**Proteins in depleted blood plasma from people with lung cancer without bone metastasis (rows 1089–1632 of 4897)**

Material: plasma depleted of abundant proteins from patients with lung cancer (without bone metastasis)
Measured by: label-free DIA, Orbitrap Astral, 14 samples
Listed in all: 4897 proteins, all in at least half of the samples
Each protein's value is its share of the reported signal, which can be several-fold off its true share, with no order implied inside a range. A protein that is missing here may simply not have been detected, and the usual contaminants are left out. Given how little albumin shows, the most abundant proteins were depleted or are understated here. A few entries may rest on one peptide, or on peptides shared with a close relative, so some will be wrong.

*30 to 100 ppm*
Alanine--tRNA ligase, cytoplasmic (AARS1); Phospholipid-transporting ATPase ABCA1 (ABCA1); ATP-binding cassette sub-family B member 6 (ABCB6); Multidrug resistance-associated protein 1 (ABCC1); ATP-binding cassette sub-family F member 1 (ABCF1); Palmitoyl-protein thioesterase ABHD10, mitochondrial (ABHD10); 3-ketoacyl-CoA thiolase, peroxisomal (ACAA1); Acyl-coenzyme A thioesterase 13 (ACOT13); Cytosolic acyl coenzyme A thioester hydrolase (ACOT7); Long-chain-fatty-acid--CoA ligase 4 (ACSL4); Long-chain-fatty-acid--CoA ligase 5 (ACSL5); Gamma-adducin (ADD3); Alcohol dehydrogenase class-3 (ADH5); Mitochondrial inner membrane m-AAA protease component AFG3L2 (AFG3L2); Acylglycerol kinase, mitochondrial (AGK); 1-acyl-sn-glycerol-3-phosphate acyltransferase gamma (AGPAT3); Alkyldihydroxyacetonephosphate synthase, peroxisomal (AGPS); Type-1 angiotensin II receptor-associated protein (AGTRAP); S-adenosylhomocysteine hydrolase-like protein 1 (AHCYL1); Apoptosis-inducing factor 1, mitochondrial (AIFM1); Delta-aminolevulinic acid dehydratase (ALAD).
Aldehyde dehydrogenase family 16 member A1 (ALDH16A1); Delta-1-pyrroline-5-carboxylate dehydrogenase, mitochondrial (ALDH4A1); Angiopoietin-like protein 8 (ANGPTL8); Ankyrin-1 (ANK1); Annexin A11 (ANXA11); AP-1 complex subunit mu-1 (AP1M1); AP-3 complex subunit delta-1 (AP3D1); AP-3 complex subunit mu-1 (AP3M1); MICOS complex subunit MIC27 (APOOL); Arf-GAP with Rho-GAP domain, ANK repeat and PH domain-containing protein 1 (ARAP1); Coatomer subunit delta (ARCN1); Rho GTPase-activating protein 10 (ARHGAP10); Rho guanine nucleotide exchange factor 2 (ARHGEF2); ADP-ribosylation factor-like protein 6-interacting protein 1 (ARL6IP1); Armadillo repeat-containing X-linked protein 3 (ARMCX3); Arf-GAP with SH3 domain, ANK repeat and PH domain-containing protein 1 (ASAP1); Arf-GAP with SH3 domain, ANK repeat and PH domain-containing protein 2 (ASAP2); Activating signal cointegrator 1 complex subunit 3 (ASCC3); Argininosuccinate lyase (ASL); Aspartyl/asparaginyl beta-hydroxylase (ASPH); Bifunctional purine biosynthesis protein ATIC (ATIC).
Phospholipid-transporting ATPase IF (ATP11B); Calcium-transporting ATPase type 2C member 1 (ATP2C1); V-type proton ATPase subunit S1 (ATP6AP1); V-type proton ATPase subunit B, brain isoform (ATP6V1B2); Azurocidin (AZU1); Large proline-rich protein BAG6 (BAG6); B-cell receptor-associated protein 29 (BCAP29); Transcription factor TFIIIB component B'' homolog (BDP1); BET1 homolog (BET1); Biglycan (BGN); BolA-like protein 2 (BOLA2); Protein BRICK1 (BRK1); Complement component 1 Q subcomponent-binding protein, mitochondrial (C1QBP); Complement C1q tumor necrosis factor-related protein 1 (C1QTNF1); Calcyclin-binding protein (CACYBP); Multifunctional protein CAD (CAD); Calcium/calmodulin-dependent protein kinase type II subunit gamma (CAMK2G); Cullin-associated NEDD8-dissociated protein 1 (CAND1); Caspase recruitment domain-containing protein 19 (CARD19); Calcium-regulated heat-stable protein 1 (CARHSP1); Caspase-6 (CASP6).
Coiled-coil domain-containing protein 93 (CCDC93); Monocyte differentiation antigen CD14 (CD14); Tumor necrosis factor receptor superfamily member 5 (CD40); CD44 antigen (CD44); CD59 glycoprotein (CD59); Serine/threonine-protein kinase MRCK beta (CDC42BPB); Cadherin-5 (CDH5); CDP-diacylglycerol--inositol 3-phosphatidyltransferase (CDIPT); Complement factor H-related protein 4 (CFHR4); Properdin (CFP); MICOS complex subunit MIC19 (CHCHD3); Charged multivesicular body protein 5 (CHMP5); Cytoskeleton-associated protein 5 (CKAP5); H(+)/Cl(-) exchange transporter 3 (CLCN3); H(+)/Cl(-) exchange transporter 4 (CLCN4); Claudin-5 (CLDN5); Chloride intracellular channel protein 4 (CLIC4); CAP-Gly domain-containing linker protein 2 (CLIP2); ATP-dependent Clp protease proteolytic subunit, mitochondrial (CLPP); Clathrin light chain B (CLTB); UMP-CMP kinase (CMPK1).
CKLF-like MARVEL transmembrane domain-containing protein 6 (CMTM6); Cytosolic non-specific dipeptidase (CNDP2); Collagen alpha-2(I) chain (COL1A2); Collagen alpha-2(VI) chain (COL6A2); Collagen alpha-3(VI) chain (COL6A3); Coatomer subunit epsilon (COPE); Coatomer subunit gamma-1 (COPG1); Cytochrome c oxidase subunit 6A1, mitochondrial (COX6A1); Cytochrome c oxidase subunit 7A2-like, mitochondrial (COX7A2L); Cytochrome c oxidase subunit 8A, mitochondrial (COX8A); Carbamoyl-phosphate synthase [ammonia], mitochondrial (CPS1); Carnitine O-acetyltransferase (CRAT); Cartilage acidic protein 1 (CRTAC1); Casein kinase II subunit alpha (CSNK2A1); Cytochrome b-245 chaperone 1 (CYBC1); Disabled homolog 1 (DAB1); DAZ-associated protein 1 (DAZAP1); Dephospho-CoA kinase domain-containing protein (DCAKD); Serine/threonine-protein kinase DCLK3 (DCLK3); DDRGK domain-containing protein 1 (DDRGK1); ATP-dependent RNA helicase DDX3X (DDX3X).
DENN domain-containing protein 10 (DENND10); 7-dehydrocholesterol reductase (DHCR7); Dehydrogenase/reductase SDR family member 7B (DHRS7B); Diablo IAP-binding mitochondrial protein (DIABLO); Dihydrolipoyllysine-residue acetyltransferase component of pyruvate dehydrogenase complex, mitochondrial (DLAT); DnaJ homolog subfamily A member 2 (DNAJA2); DnaJ homolog subfamily B member 11 (DNAJB11); DnaJ homolog subfamily C member 2 (DNAJC2); DnaJ homolog subfamily C member 3 (DNAJC3); Dynamin-1 (DNM1); Dedicator of cytokinesis protein 10 (DOCK10); Dedicator of cytokinesis protein 5 (DOCK5); Dedicator of cytokinesis protein 7 (DOCK7); Docking protein 1 (DOK1); Developmentally-regulated GTP-binding protein 2 (DRG2); Desmoplakin (DSP); D-aminoacyl-tRNA deacylase 1 (DTD1); Thymidylate kinase (DTYMK); Dual specificity protein phosphatase 3 (DUSP3); Cytoplasmic dynein 1 light intermediate chain 1 (DYNC1LI1); Enoyl-CoA hydratase, mitochondrial (ECHS1).
Extracellular matrix protein 1 (ECM1); Early endosome antigen 1 (EEA1); EGF-containing fibulin-like extracellular matrix protein 1 (EFEMP1); Pro-epidermal growth factor (EGF); Translation initiation factor eIF2B subunit delta (EIF2B4); Eukaryotic translation initiation factor 2 subunit 1 (EIF2S1); Eukaryotic translation initiation factor 2 subunit 2 (EIF2S2); Eukaryotic translation initiation factor 3 subunit B (EIF3B); Eukaryotic translation initiation factor 3 subunit E (EIF3E); Eukaryotic translation initiation factor 3 subunit L (EIF3L); Eukaryotic translation initiation factor 4B (EIF4B); Eukaryotic translation initiation factor 4 gamma 2 (EIF4G2); Very long chain fatty acid elongase 7 (ELOVL7); ER membrane protein complex subunit 1 (EMC1); Endoplasmic reticulum membrane protein complex subunit 7 (EMC7); Bis(5'-adenosyl)-triphosphatase ENPP4 (ENPP4); Protein 4.1 (EPB41); Epidermal growth factor receptor substrate 15-like 1 (EPS15L1); Endoplasmic reticulum aminopeptidase 1 (ERAP1); ERO1-like protein alpha (ERO1A); Exocyst complex component 3 (EXOC3).
Exocyst complex component 4 (EXOC4); Exocyst complex component 7 (EXOC7); FAS-associated factor 2 (FAF2); Protein FAM234A (FAM234A); FAST kinase domain-containing protein 5, mitochondrial (FASTKD5); IgGFc-binding protein (FCGBP); Fetuin-B (FETUB); Fumarate hydratase, mitochondrial (FH); RNA-binding protein FXR1 (FXR1); Galactokinase (GALK1); GTPase-activating protein and VPS9 domain-containing protein 1 (GAPVD1); Glycine--tRNA ligase (GARS1); Growth arrest-specific protein 6 (GAS6); GRIP and coiled-coil domain-containing protein 2 (GCC2); Glutamate--cysteine ligase regulatory subunit (GCLM); Growth/differentiation factor 15 (GDF15); Rab GDP dissociation inhibitor alpha (GDI1); Lysophospholipase D GDPD1 (GDPD1); ATPase GET3 (GET3); ARF GTPase-activating protein GIT1 (GIT1); Beta-galactosidase (GLB1).
Glutaredoxin-related protein 5, mitochondrial (GLRX5); Glutaminase kidney isoform, mitochondrial (GLS); GMP reductase 1 (GMPR); Guanine nucleotide-binding protein subunit alpha-15 (GNA15); Guanine nucleotide-binding protein G(i) subunit alpha-3 (GNAI3); Guanine nucleotide-binding protein G(I)/G(S)/G(O) subunit gamma-10 (GNG10); Platelet glycoprotein VI (GP6); COP9 signalosome complex subunit 1 (GPS1); Phospholipid hydroperoxide glutathione peroxidase GPX4 (GPX4); Progranulin (GRN); Glutathione synthetase (GSS); Glutathione S-transferase Mu 3 (GSTM3); GTP-binding protein 2 (GTPBP2); Guanylate cyclase soluble subunit alpha-1 (GUCY1A1); Guanylate cyclase soluble subunit beta-1 (GUCY1B1); Glycogen [starch] synthase, muscle (GYS1); Histone H3.1 (H3C1/H3-3A/H3-4/…); Very-long-chain (3R)-3-hydroxyacyl-CoA dehydratase 4 (HACD4); Hepcidin (HAMP); Hemoglobin subunit gamma-1 (HBG1); Hepatoma-derived growth factor-related protein 3 (HDGFL3).
Haloacid dehalogenase-like hydrolase domain-containing protein 2 (HDHD2); E3 ubiquitin-protein ligase HECTD3 (HECTD3); E3 ubiquitin-protein ligase HECW2 (HECW2); 3-hydroxyisobutyrate dehydrogenase, mitochondrial (HIBADH); Signal peptide peptidase (HM13); Hippocalcin-like protein 1 (HPCAL1); Estradiol 17-beta-dehydrogenase 11 (HSD17B11); Inactive hydroxysteroid dehydrogenase-like protein 1 (HSDL1); E3 ubiquitin-protein ligase HUWE1 (HUWE1); Isoleucine--tRNA ligase, mitochondrial (IARS2); Isocitrate dehydrogenase [NAD] subunit beta, mitochondrial (IDH3B); Immunoglobulin heavy variable 2-5 (IGHV2-5); Immunoglobulin heavy variable 3-9 (IGHV3-9); Immunoglobulin heavy variable 4-4 (IGHV4-4); Immunoglobulin kappa variable 1-8 (IGKV1-8); Immunoglobulin kappa variable 1D-33 (IGKV1D-33/IGKV1-33); Immunoglobulin lambda variable 2-18 (IGLV2-18); Immunoglobulin lambda variable 3-1 (IGLV3-1); 2-hydroxyacyl-CoA lyase 2 (ILVBL); Inhibin beta E chain (INHBE); Inositol polyphosphate-5-phosphatase A (INPP5A).
Inositol polyphosphate 5-phosphatase K (INPP5K); Importin-5 (IPO5); Integrin alpha-5 (ITGA5); Inter-alpha-trypsin inhibitor heavy chain H3 (ITIH3); Intelectin-1 (ITLN1); Inositol 1,4,5-trisphosphate-gated calcium channel ITPR2 (ITPR2); Inositol 1,4,5-trisphosphate-gated calcium channel ITPR3 (ITPR3); Potassium voltage-gated channel subfamily A member 2 (KCNA2); Voltage-gated potassium channel subunit beta-2 (KCNAB2); Kinesin-like protein KIF13B (KIF13B); Kinesin light chain 1 (KLC1); Kynurenine--oxoglutarate transaminase 3 (KYAT3); Ragulator complex protein LAMTOR3 (LAMTOR3); Ragulator complex protein LAMTOR5 (LAMTOR5); Glutathione S-transferase LANCL1 (LANCL1); Cytosol aminopeptidase (LAP3); Linker for activation of T-cells family member 1 (LAT); Delta(14)-sterol reductase LBR (LBR); Phosphatidylcholine-sterol acyltransferase (LCAT); Galectin-3-binding protein (LGALS3BP); Endoplasmic reticulum junction formation protein lunapark (LNPK).
Lon protease homolog, mitochondrial (LONP1); Lipoma-preferred partner (LPP); Leucine-rich PPR motif-containing protein, mitochondrial (LRPPRC); Leucine-rich repeat-containing protein 47 (LRRC47); Leucine-rich repeat-containing protein 7 (LRRC7); Volume-regulated anion channel subunit LRRC8D (LRRC8D); Leucine-rich repeat-containing protein 9 (LRRC9); U6 snRNA-associated Sm-like protein LSm4 (LSM4); Lanosterol synthase (LSS); Leukotriene C4 synthase (LTC4S); Acyl-protein thioesterase 1 (LYPLA1); Dolichyl-diphosphooligosaccharide--protein glycosyltransferase subunit MAGT1 (MAGT1); Mannosyl-oligosaccharide 1,2-alpha-mannosidase IA (MAN1A1); Alpha-mannosidase 2C1 (MAN2C1); Mitogen-activated protein kinase 15 (MAPK15); MAP kinase-activated protein kinase 5 (MAPKAPK5); Methionine--tRNA ligase, cytoplasmic (MARS1); Mitochondrial antiviral-signaling protein (MAVS); Muscleblind-like protein 1 (MBNL1); Methylcrotonoyl-CoA carboxylase subunit alpha, mitochondrial (MCCC1); Malignant T-cell-amplified sequence 1 (MCTS1).
Malate dehydrogenase, cytoplasmic (MDH1); Mitofusin-2 (MFN2); Lysosomal dipeptide transporter MFSD1 (MFSD1); Transport and Golgi organization protein 1 homolog (MIA3); [F-actin]-monooxygenase MICAL1 (MICAL1); MICOS complex subunit MIC10 (MICOS10); Calcium uptake protein 1, mitochondrial (MICU1); MOB kinase activator 3C (MOB3C); Mitochondrial pyruvate carrier 2 (MPC2); Thrombopoietin receptor (MPL); 3-mercaptopyruvate sulfurtransferase (MPST); Methylthioribose-1-phosphate isomerase (MRI1); Mitochondrial peptide methionine sulfoxide reductase (MSRA); Cytochrome c oxidase subunit 1 (MT-CO1); Protein LYRIC (MTDH); Myotubularin (MTM1); Myotubularin-related protein 12 (MTMR12); Protein MTSS 1 (MTSS1); c-Myc-binding protein (MYCBP); Myosin light chain 6B (MYL6B); Unconventional myosin-XVIIIa (MYO18A).
Unconventional myosin-Va (MYO5A); Unconventional myosin-IXb (MYO9B); N-alpha-acetyltransferase 10 (NAA10); N-alpha-acetyltransferase 15, NatA auxiliary subunit (NAA15); N-acetyl-D-glucosamine kinase (NAGK); Gamma-soluble NSF attachment protein (NAPG); Neutral cholesterol ester hydrolase 1 (NCEH1); Cytoplasmic protein NCK2 (NCK2); NCK-interacting protein with SH3 domain (NCKIPSD); Nucleolin (NCL); Nicastrin (NCSTN); NADH dehydrogenase [ubiquinone] 1 alpha subcomplex subunit 10, mitochondrial (NDUFA10); NADH dehydrogenase [ubiquinone] 1 alpha subcomplex subunit 11 (NDUFA11); NADH dehydrogenase [ubiquinone] 1 alpha subcomplex subunit 2 (NDUFA2); NADH dehydrogenase [ubiquinone] 1 alpha subcomplex subunit 6 (NDUFA6); NADH dehydrogenase [ubiquinone] 1 beta subcomplex subunit 1 (NDUFB1); NADH dehydrogenase [ubiquinone] 1 beta subcomplex subunit 4 (NDUFB4); NADH dehydrogenase [ubiquinone] 1 beta subcomplex subunit 6 (NDUFB6); NADH dehydrogenase [ubiquinone] 1 beta subcomplex subunit 9 (NDUFB9); NADH dehydrogenase [ubiquinone] 1 subunit C2 (NDUFC2); NADH dehydrogenase [ubiquinone] iron-sulfur protein 7, mitochondrial (NDUFS7).
NADH dehydrogenase [ubiquinone] flavoprotein 2, mitochondrial (NDUFV2); Nectin-2 (NECTIN2); Serine/threonine-protein kinase Nek7 (NEK7); Cysteine desulfurase (NFS1); Na(+)/H(+) exchange regulatory cofactor NHE-RF1 (NHERF1); Magnesium transporter NIPA4 (NIPAL4); Protein NipSnap homolog 2 (NIPSNAP2); BOS complex subunit NOMO1 (NOMO1); Vesicle-fusing ATPase (NSF); Obg-like ATPase 1 (OLA1); Dynamin-like GTPase OPA1, mitochondrial (OPA1); ORM1-like protein 3 (ORMDL3); Ubiquitin thioesterase OTUB1 (OTUB1); Succinyl-CoA:3-ketoacid coenzyme A transferase 1, mitochondrial (OXCT1); Phosphofurin acidic cluster sorting protein 1 (PACS1); Platelet-activating factor acetylhydrolase IB subunit beta (PAFAH1B1); Pannexin-1 (PANX1); Propionyl-CoA carboxylase alpha chain, mitochondrial (PCCA); Prenylcysteine oxidase 1-like (PCYOX1L); cGMP-inhibited 3',5'-cyclic phosphodiesterase 3A (PDE3A); Pyruvate dehydrogenase E1 component subunit beta, mitochondrial (PDHB).
[Pyruvate dehydrogenase (acetyl-transferring)] kinase isozyme 1, mitochondrial (PDK1); Peroxisomal membrane protein 11B (PEX11B); 6-phosphogluconolactonase (PGLS); Peptidoglycan recognition protein 1 (PGLYRP1); Phosphoglucomutase-1 (PGM1); Phosphopentomutase (PGM2); Phosphatidylinositol 4-kinase alpha (PI4KA); Polymeric immunoglobulin receptor (PIGR); Phosphatidylinositol 4,5-bisphosphate 3-kinase catalytic subunit beta isoform (PIK3CB); Phosphatidylinositol 5-phosphate 4-kinase type-2 beta (PIP4K2B); Phosphatidylinositol 4-phosphate 5-kinase type-1 gamma (PIP5K1C); Phosphatidylinositol transfer protein beta isoform (PITPNB); Membrane-associated phosphatidylinositol transfer protein 2 (PITPNM2); Presequence protease, mitochondrial (PITRM1); Polycystin family receptor for egg jelly (PKDREJ); Fibrocystin-L (PKHD1L1); Phospholipase A1 member A (PLA1A); 1-phosphatidylinositol 4,5-bisphosphate phosphodiesterase gamma-2 (PLCG2); Pleckstrin homology domain-containing family O member 2 (PLEKHO2); Plasminogen receptor (KT) (PLGRKT); Plastin-3 (PLS3).
Plexin-A4 (PLXNA4); Plexin-B2 (PLXNB2); Plexin-B3 (PLXNB3); Protein phosphatase 1F (PPM1F); Protein phosphatase 1 regulatory subunit 12A (PPP1R12A); Serine/threonine-protein phosphatase 2A catalytic subunit beta isoform (PPP2CB); Protein phosphatase 3 catalytic subunit alpha (PPP3CA); PRA1 family protein 2 (PRAF2); Peroxiredoxin-2 (PRDX2); Protein kinase C alpha type (PRKCA); Protein kinase C theta type (PRKCQ); Proline and serine-rich protein 2 (PROSER2); Ribose-phosphate pyrophosphokinase 2 (PRPS2); Phosphoribosyl pyrophosphate synthase-associated protein 2 (PRPSAP2); Proteasome subunit alpha type-3 (PSMA3); Proteasome subunit alpha type-4 (PSMA4); Proteasome subunit alpha type-5 (PSMA5); Proteasome subunit alpha type-6 (PSMA6); Proteasome subunit alpha type-7 (PSMA7); Proteasome subunit beta type-1 (PSMB1); Proteasome subunit beta type-3 (PSMB3).
26S proteasome regulatory subunit 7 (PSMC2); 26S proteasome non-ATPase regulatory subunit 10 (PSMD10); 26S proteasome non-ATPase regulatory subunit 11 (PSMD11); 26S proteasome non-ATPase regulatory subunit 13 (PSMD13); 26S proteasome non-ATPase regulatory subunit 8 (PSMD8); Proteasome activator complex subunit 2 (PSME2); Tyrosine-protein phosphatase non-receptor type 1 (PTPN1); Tyrosine-protein phosphatase non-receptor type 11 (PTPN11); Transcriptional regulator protein Pur-beta (PURB); Glycogen phosphorylase, liver form (PYGL); Ras-related protein Rab-13 (RAB13); Ras-related protein Rab-27A (RAB27A); Ras-related protein Rab-4A (RAB4A); Ras-related protein Rab-4B (RAB4B); Ras-related protein Rab-8B (RAB8B); Rab5 GDP/GTP exchange factor (RABGEF1); Rab-like protein 6 (RABL6); Rap1 GTPase-GDP dissociation stimulator 1 (RAP1GDS1); Arginine--tRNA ligase, cytoplasmic (RARS1); Ras GTPase-activating protein 1 (RASA1); Reelin (RELN).
N-acylglucosamine 2-epimerase (RENBP); Regulator of G-protein signaling 10 (RGS10); Regulator of G-protein signaling 6 (RGS6); Rho-related GTP-binding protein RhoC (RHOC); Rho-related GTP-binding protein RhoG (RHOG); RIPOR family member 3 (RIPOR3); Rho-associated protein kinase 1 (ROCK1); Protein XRP2 (RP2); Ribose-5-phosphate isomerase (RPIA); Large ribosomal subunit protein uL5 (RPL11); Large ribosomal subunit protein P2 (RPLP2); Small ribosomal subunit protein eS12 (RPS12); Ribosomal protein S6 kinase alpha-3 (RPS6KA3); RNA-splicing ligase RtcB homolog (RTCB); RUN and FYVE domain-containing protein 1 (RUFY1); Protein S100-A6 (S100A6); Specifically androgen-regulated gene protein (SARG); Serine--tRNA ligase, cytoplasmic (SARS1); Secretory carrier-associated membrane protein 3 (SCAMP3); Scavenger receptor class F member 1 (SCARF1); Protein SCO1 homolog, mitochondrial (SCO1).
Succinate dehydrogenase cytochrome b560 subunit, mitochondrial (SDHC); Protein transport protein Sec31A (SEC31A); Translocation protein SEC62 (SEC62); Semaphorin-3B (SEMA3B); Septin-4 (SEPTIN4); Septin-5 (SEPTIN5); Serine incorporator 3 (SERINC3); Serpin B6 (SERPINB6); Plasminogen activator inhibitor 1 (SERPINE1); Glia-derived nexin (SERPINE2); SEC14 domain and spectrin repeat-containing protein 1 (SESTD1); Sideroflexin-1 (SFXN1); SH3 domain-binding glutamic acid-rich-like protein 2 (SH3BGRL2); SH3 domain-binding protein 5 (SH3BP5); Endophilin-A2 (SH3GL1); Endophilin-B1 (SH3GLB1); Protein Shroom4 (SHROOM4); Sialate O-acetylesterase (SIAE); Src-like-adapter 2 (SLA2); Monocarboxylate transporter 2 (SLC16A7); Synaptic vesicular amine transporter (SLC18A2).
Tricarboxylate transport protein, mitochondrial (SLC25A1); Electrogenic aspartate/glutamate antiporter SLC25A13, mitochondrial (SLC25A13); Long-chain fatty acid transport protein 4 (SLC27A4); Zinc transporter 7 (SLC30A7); SLC35A4 upstream open reading frame protein (SLC35A4); Solute carrier family 35 member E1 (SLC35E1); Glucose-6-phosphate exchanger SLC37A1 (SLC37A1); Equilibrative nucleobase transporter 1 (SLC43A3); Band 3 anion transport protein (SLC4A1); Sodium-dependent serotonin transporter (SLC6A4); Sodium/hydrogen exchanger 9 (SLC9A9); STE20-like serine/threonine-protein kinase (SLK); Smoothelin (SMTN); Histone-lysine N-methyltransferase SMYD3 (SMYD3); Synaptosomal-associated protein 29 (SNAP29); Staphylococcal nuclease domain-containing protein 1 (SND1); Beta-1-syntrophin (SNTB1); Sorting nexin-3 (SNX3); Sorting nexin-9 (SNX9); Superoxide dismutase [Cu-Zn] (SOD1); Sorbitol dehydrogenase (SORD).
Sortilin (SORT1); Signal peptidase complex subunit 1 (SPCS1); Signal peptidase complex subunit 3 (SPCS3); Spondin-1 (SPON1); Signal peptide peptidase-like 2A (SPPL2A); Sulfide:quinone oxidoreductase, mitochondrial (SQOR); Sorcin (SRI); Signal recognition particle receptor subunit beta (SRPRB); Single-stranded DNA-binding protein, mitochondrial (SSBP1); Hsc70-interacting protein (ST13); Type 2 lactosamine alpha-2,3-sialyltransferase (ST3GAL6); Stonin-2 (STON2); Serine-threonine kinase receptor-associated protein (STRAP); Striatin (STRN); Striatin-3 (STRN3); Striatin-4 (STRN4); Syntaxin-4 (STX4); Syntaxin-binding protein 5 (STXBP5); Succinate--CoA ligase [ADP-forming] subunit beta, mitochondrial (SUCLA2); Succinate receptor 1 (SUCNR1); Protein SGT1 homolog (SUGT1).
Sulfotransferase 1A3 (SULT1A3/SULT1A4); Sushi domain-containing protein 1 (SUSD1); Sushi domain-containing protein 3 (SUSD3); Synaptogyrin-2 (SYNGR2); Synaptophysin-like protein 1 (SYPL1); KICSTOR complex protein SZT2 (SZT2); Transforming acidic coiled-coil-containing protein 1 (TACC1); TATA-binding protein-associated factor 2N (TAF15); Serine/threonine-protein kinase TAO3 (TAOK3); Antigen peptide transporter 2 (TAP2); Threonine--tRNA ligase 1, cytoplasmic (TARS1); Thromboxane A2 receptor (TBXA2R); Tyrosine-protein kinase Tec (TEC); Testis-expressed protein 264 (TEX264); Transcription factor A, mitochondrial (TFAM); Tissue factor pathway inhibitor (TFPI); Transforming growth factor-beta-induced protein ig-h3 (TGFBI); Protein THEM6 (THEM6); Mitochondrial import inner membrane translocase subunit Tim9 (TIMM9); Transketolase (TKT); Protein TMED8 (TMED8).
Transmembrane protein 14C (TMEM14C); Mechanosensitive cation channel TMEM63B (TMEM63B); Transmembrane protein 9B (TMEM9B); Protein disulfide-isomerase TMX3 (TMX3); Transportin-1 (TNPO1); TOM1-like protein 2 (TOM1L2); Mitochondrial import receptor subunit TOM5 homolog (TOMM5); Mitochondrial import receptor subunit TOM70 (TOMM70); Tumor protein D54 (TPD52L2); Heat shock protein 75 kDa, mitochondrial (TRAP1); Trafficking protein particle complex subunit 1 (TRAPPC1); Trafficking protein particle complex subunit 3 (TRAPPC3); E3 ubiquitin-protein ligase TRIM58 (TRIM58); Short transient receptor potential channel 6 (TRPC6); Tumor susceptibility gene 101 protein (TSG101); Translin (TSN); Tetraspanin-13 (TSPAN13); Tetraspanin-32 (TSPAN32); Tetratricopeptide repeat protein 27 (TTC27); Protein tweety homolog 3 (TTYH3); Tubulin beta-4A chain (TUBB4A).
Tubulin gamma-1 chain (TUBG1); Thioredoxin-like protein 1 (TXNL1); Uveal autoantigen with coiled-coil domains and ankyrin repeats (UACA); Ubiquitin-like modifier-activating enzyme 1 (UBA1); Ubiquitin-like modifier-activating enzyme 7 (UBA7); Ubiquitin-associated and SH3 domain-containing protein A (UBASH3A); Ubiquitin-conjugating enzyme E2 D3 (UBE2D3); Ubiquitin-conjugating enzyme E2 J1 (UBE2J1); Ubiquitin-conjugating enzyme E2 L3 (UBE2L3); Ubiquitin-conjugating enzyme E2 N (UBE2N); Ubiquitin-protein ligase E3C (UBE3C); E3 ubiquitin-protein ligase UBR4 (UBR4); UTP--glucose-1-phosphate uridylyltransferase (UGP2); Protein unc-45 homolog A (UNC45A); Regulator of nonsense transcripts 1 (UPF1); Uroporphyrinogen decarboxylase (UROD); General vesicular transport factor p115 (USO1); Ubiquitin carboxyl-terminal hydrolase 15 (USP15); Ubiquitin carboxyl-terminal hydrolase 24 (USP24); Ubiquitin carboxyl-terminal hydrolase 47 (USP47); Ubiquitin carboxyl-terminal hydrolase 5 (USP5).
Ubiquitin carboxyl-terminal hydrolase 9X (USP9X); Utrophin (UTRN); Vesicle-associated membrane protein 8 (VAMP8); Vesicle-associated membrane protein-associated protein B/C (VAPB); Vitamin K epoxide reductase complex subunit 1 (VKORC1); Vitamin K epoxide reductase complex subunit 1-like protein 1 (VKORC1L1); Intermembrane lipid transfer protein VPS13C (VPS13C); Vacuolar protein sorting-associated protein 35 (VPS35); Vacuolar protein sorting-associated protein 4B (VPS4B); Vacuolar protein sorting-associated protein VTA1 homolog (VTA1); Vesicle transport through interaction with t-SNAREs homolog 1B (VTI1B); Putative WAS protein family homolog 3 (WASH3P/WASH2P); WW domain-binding protein 2 (WBP2); WD repeat-containing protein 37 (WDR37); Xaa-Pro aminopeptidase 1 (XPNPEP1); Exportin-1 (XPO1); Protein YIF1B (YIF1B); 14-3-3 protein theta (YWHAQ); Zinc finger ZZ-type and EF-hand domain-containing protein 1 (ZZEF1).